Title: Zyxin proximity partners (BioID) in mouse pancreatic fibroblasts

A mouse pancreatic fibroblast line (im-PSC-C2) expressed zyxin fused to the promiscuous biotin ligase BirA*. Biotinylated neighbours were captured on streptavidin and compared with captures from cells expressing BirA* alone. Zyxin is a LIM-domain protein that recruits actin regulators to mature focal adhesions and strained stress fibres.

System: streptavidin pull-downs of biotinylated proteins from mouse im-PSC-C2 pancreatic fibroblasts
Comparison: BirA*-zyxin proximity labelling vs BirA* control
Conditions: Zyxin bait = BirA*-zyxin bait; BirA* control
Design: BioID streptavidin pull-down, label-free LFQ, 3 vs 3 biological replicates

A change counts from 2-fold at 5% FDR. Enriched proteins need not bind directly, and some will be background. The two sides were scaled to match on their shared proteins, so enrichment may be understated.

Of 329 proteins compared, 30 were enriched.

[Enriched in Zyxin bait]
Lipoma-preferred partner homolog (Lpp): 9.8×, 3/3 agree; KN motif and ankyrin repeat domain-containing protein 2 (Kank2): 9.8×, 3/3 agree; MICAL-like protein 2 (Micall2): 9.8×, 3/3 agree; Zyxin (Zyx): 8.1×, 3/3 agree; Filamin-binding LIM protein 1 (Fblim1): 7.2×, 3/3 agree; LIM domain-containing protein 1 (Limd1): 5.2×, 3/3 agree; Protein Shroom4 (Shroom4): 3.9×, 3/3 agree; Uncharacterized protein FLJ45252 homolog (Q6PIU9): 3.7×, 3/3 agree; Talin-1 (Tln1): 3.7×, 3/3 agree; PDZ and LIM domain protein 5 (Pdlim5): 3.5×, 3/3 agree; AP2-associated protein kinase 1 (Aak1): 3.1×, 3/3 agree; PDZ and LIM domain protein 1 (Pdlim1): 2.8×, 3/3 agree; Valine--tRNA ligase (Vars1): 2.5×, 3/3 agree; Tight junction protein 1 (Tjp1): 2.5×, 3/3 agree; Protein-lysine 6-oxidase (Lox): 2.5×, 3/3 agree; Filamin-B (Flnb): 2.2×, 3/3 agree; KH domain-containing, RNA-binding, signal transduction-associated protein 1 (Khdrbs1): 2.1×, 3/3 agree; Afadin (Afdn): 2.1×, 3/3 agree; A-kinase anchor protein 8 (Akap8): 2×, 3/3 agree.

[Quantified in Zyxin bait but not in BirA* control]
Vasodilator-stimulated phosphoprotein (Vasp): 3/3 replicates; Signal-induced proliferation-associated 1-like protein 1 (Sipa1l1): 3/3 replicates; Protein enabled homolog (Enah): 3/3 replicates; Alpha-actinin-1 (Actn1): 3/3 replicates; LIM domain only 7 (Lmo7): 3/3 replicates; CTTNBP2 N-terminal-like protein (Cttnbp2nl): 3/3 replicates; Ena/VASP-like protein (Evl): 3/3 replicates; PDZ and LIM domain protein 7 (Pdlim7): 3/3 replicates; Paxillin (Pxn): 3/3 replicates; Catenin alpha-1 (Ctnna1): 3/3 replicates; Junctional cadherin 5-associated protein (Jcad): 3/3 replicates.

The Ena/VASP proteins VASP, Mena (Enah) and EVL and alpha-actinin-1 were detected only with the bait, matching zyxin's known binding partners. LPP, another member of the zyxin family, is among the most enriched proteins.